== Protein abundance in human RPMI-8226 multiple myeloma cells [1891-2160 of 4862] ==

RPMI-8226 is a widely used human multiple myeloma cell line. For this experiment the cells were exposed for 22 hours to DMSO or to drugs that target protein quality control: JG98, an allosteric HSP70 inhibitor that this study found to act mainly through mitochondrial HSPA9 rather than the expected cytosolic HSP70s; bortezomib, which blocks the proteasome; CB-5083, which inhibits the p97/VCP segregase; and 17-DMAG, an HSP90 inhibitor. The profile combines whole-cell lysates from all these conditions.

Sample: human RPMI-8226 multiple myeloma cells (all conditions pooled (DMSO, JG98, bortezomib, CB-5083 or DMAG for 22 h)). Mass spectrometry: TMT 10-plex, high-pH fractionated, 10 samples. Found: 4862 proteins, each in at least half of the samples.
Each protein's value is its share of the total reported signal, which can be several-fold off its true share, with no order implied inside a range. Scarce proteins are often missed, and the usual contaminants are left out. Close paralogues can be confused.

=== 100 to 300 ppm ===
ABHD11 [Q8NFV4]; ACO1 [P21399]; AHCTF1 [Q8WYP5]; AK4 [P27144]; ANKRD44 [Q8N8A2]; APPL1 [Q9UKG1]; ARFGEF2 [Q9Y6D5]; ASCC3 [Q8N3C0]; BDH1 [Q02338]; CD9 [P21926]; CDYL [Q9Y232]; CENPF [P49454]; CHTOP [Q9Y3Y2]; COIL [P38432]; CYRIB [Q9NUQ9]; DDX51 [Q8N8A6]; DPY30 [Q9C005]; EIF2B4 [Q9UI10]; EIF2B5 [Q13144]; EIF3M [Q7L2H7]; FAF2 [Q96CS3]; FDFT1 [P37268]; FLNB [O75369]; GABPA [Q06546]; GBF1 [Q92538]; GCC2 [Q8IWJ2]; GID8 [Q9NWU2]; GOPC [Q9HD26]; GRHPR [Q9UBQ7].
GSTO1 [P78417]; HTATIP2 [Q9BUP3]; IDH3G [P51553]; ILKAP [Q9H0C8]; KIFC1 [Q9BW19]; LPXN [O60711]; MAP2K2 [P36507]; MBD1 [Q9UIS9]; MGAT1 [P26572]; MRPL44 [Q9H9J2]; MRPL45 [Q9BRJ2]; MRPS2 [Q9Y399]; MRRF [Q96E11]; MT-ATP8 [P03928]; NCAPG [Q9BPX3]; NCF2 [P19878]; NDUFAF4 [Q9P032]; NMT1 [P30419]; NUCKS1 [Q9H1E3]; NUDCD2 [Q8WVJ2]; NUDCD3 [Q8IVD9]; OGT [O15294]; PBK [Q96KB5]; PGRMC2 [O15173]; PLEK [P08567]; PLS3 [P13797]; POP1 [Q99575]; PPHLN1 [Q8NEY8]; PPP1R10 [Q96QC0].
PPP3CA [Q08209]; PPWD1 [Q96BP3]; PRKAA1 [Q13131]; PSMB10 [P40306]; PSMG1 [O95456]; RAC1 [P63000]; RAD23A [P54725]; RAP2B [P61225]; RBM5 [P52756]; RBM6 [P78332]; RFTN1 [Q14699]; RIOX2 [Q8IUF8]; RPP38 [P78345]; RSRC1 [Q96IZ7]; SCYL1 [Q96KG9]; SHCBP1 [Q8NEM2]; SLC25A10 [Q9UBX3]; SMAP2 [Q8WU79]; SNX9 [Q9Y5X1]; SPATS2L [Q9NUQ6]; ST14 [Q9Y5Y6]; TEX264 [Q9Y6I9]; TMCO1 [Q9UM00]; TMX1 [Q9H3N1]; UBQLN4 [Q9NRR5]; USE1 [Q9NZ43]; WRNIP1 [Q96S55]; ZNF326 [Q5BKZ1].

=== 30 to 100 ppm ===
ABI1 [Q8IZP0]; ACAD9 [Q9H845]; ACY1 [Q03154]; ADGRE5 [P48960]; AGMAT [Q9BSE5]; AKAP1 [Q92667]; APOO [Q9BUR5]; ASH2L [Q9UBL3]; ATAD1 [Q8NBU5]; ATP5MK [Q96IX5]; ATP6V0D1 [P61421]; ATP6V1G1 [O75348]; ATRX [P46100]; BAX [Q07812]; CADM1 [Q9BY67]; CAPN2 [P17655].
CASP3 [P42574]; CCDC6 [Q16204]; CD55 [P08174]; CFAP20 [Q9Y6A4]; CHMP2B [Q9UQN3]; CHMP5 [Q9NZZ3]; CLPB [Q9H078]; COA3 [Q9Y2R0]; COASY [Q13057]; COPS6 [Q7L5N1]; COX17 [Q14061]; CRYBB1 [P53674]; CSNK2A2 [P19784]; CTBP1 [Q13363]; CUL2 [Q13617]; CUL4A [Q13619].
CYB5R1 [Q9UHQ9]; DBR1 [Q9UK59]; DDX31 [Q9H8H2]; DDX47 [Q9H0S4]; DHCR7 [Q9UBM7]; DHX38 [Q92620]; DIABLO [Q9NR28]; DNPH1 [O43598]; DR1 [Q01658]; EDC3 [Q96F86]; EHBP1L1 [Q8N3D4]; EIF2D [P41214]; ENY2 [Q9NPA8]; EPB41L2 [O43491]; ERLEC1 [Q96DZ1]; ESYT2 [A0FGR8].
EXOSC6 [Q5RKV6]; FAM98A [Q8NCA5]; FAR1 [Q8WVX9]; FHOD1 [Q9Y613]; FNDC3B [Q53EP0]; FRG1 [Q14331]; GALM [Q96C23]; GCLC [P48506]; GSDMD [P57764]; GSN [P06396]; GTF3C1 [Q12789]; HAGH [Q16775]; HELZ2 [Q9BYK8]; HEXIM1 [O94992]; HMBS [P08397]; HMGN5 [P82970].
HMMR [O75330]; IDI1 [Q13907]; IPO9 [Q96P70]; ISCU [Q9H1K1]; KIAA1143 [Q96AT1]; KPNA1 [P52294]; KPNA4 [O00629]; LACTB [P83111]; LCP2 [Q13094]; LNPEP [Q9UIQ6]; LSM12 [Q3MHD2]; LSM6 [P62312]; LYPLA1 [O75608]; MAGT1 [Q9H0U3]; MAPK3 [P27361]; MCMBP [Q9BTE3].
MEPCE [Q7L2J0]; METAP1 [P53582]; MOGS [Q13724]; MPST [P25325]; MRPL37 [Q9BZE1]; MRPL40 [Q9NQ50]; MRPL53 [Q96EL3]; MRPS18B [Q9Y676]; MRPS23 [Q9Y3D9]; MRPS26 [Q9BYN8]; MRPS35 [P82673]; MSTO1 [Q9BUK6]; NDUFB4 [O95168]; NEDD8 [Q15843]; NIPSNAP1 [Q9BPW8]; NMD3 [Q96D46].
NOL10 [Q9BSC4]; NRAS [P01111]; NTPCR [Q9BSD7]; NUDT8 [Q8WV74]; NUP107 [P57740]; NUP50 [Q9UKX7]; OTUD6B [Q8N6M0]; OXSR1 [O95747]; PACS1 [Q6VY07]; PARP14 [Q460N5]; PCCB [P05166]; PDCD10 [Q9BUL8]; PDCD6 [O75340]; PDXDC1 [Q6P996]; PELP1 [Q8IZL8]; PEPD [P12955].
PGM2 [Q96G03]; PHACTR4 [Q8IZ21]; PLCG2 [P16885]; POLA1 [P09884]; POLD2 [P49005]; PRC1 [O43663]; PREP [P48147]; PREPL [Q4J6C6]; PRIM1 [P49642]; PRKRA [O75569]; PRPS2 [P11908]; PSMB8 [P28062]; PSMD10 [O75832]; PSMD7 [P51665]; PTRH2 [Q9Y3E5]; PTRHD1 [Q6GMV3].
RABEPK [Q7Z6M1]; RANBP3 [Q9H6Z4]; RASAL1 [O95294]; RBM17 [Q96I25]; RFC1 [P35251]; RNF113A [O15541]; RNF40 [O75150]; SDF2 [Q99470]; SDF2L1 [Q9HCN8]; SDSL [Q96GA7]; SEC24C [P53992]; SEC61A1/SEC61A2 [P61619]; SFXN3 [Q9BWM7]; SLC25A12 [O75746]; SNRPE [P62304]; SREK1 [Q8WXA9].
SRFBP1 [Q8NEF9]; STK4 [Q13043]; SUMO3 [P55854]; TACO1 [Q9BSH4]; TBRG4 [Q969Z0]; TERF2 [Q15554]; TGOLN2 [O43493]; THOC3 [Q96J01]; THOC7 [Q6I9Y2]; TIMM10 [P62072]; TIMM50 [Q3ZCQ8]; TM9SF2 [Q99805]; TM9SF3 [Q9HD45]; TNKS1BP1 [Q9C0C2]; TNPO3 [Q9Y5L0]; TOMM22 [Q9NS69].
TP53BP1 [Q12888]; TPM2 [P07951]; TRADD [Q15628]; TRIM27 [P14373]; TRIR [Q9BQ61]; TRMT112 [Q9UI30]; TRNT1 [Q96Q11]; TYMS [P04818]; UBE2G2 [P60604]; UBE2L3 [P68036]; UBE2V1 [Q13404]; UBE3A [Q05086]; UBL5 [Q9BZL1]; UBQLN1 [Q9UMX0]; UFM1 [P61960]; UMPS [P11172].
UTP15 [Q8TED0]; VPS33B [Q9H267]; VPS37B [Q9H9H4]; VTA1 [Q9NP79]; WDR4 [P57081]; XRCC1 [P18887]; ZC3H4 [Q9UPT8]; ZCCHC8 [Q6NZY4].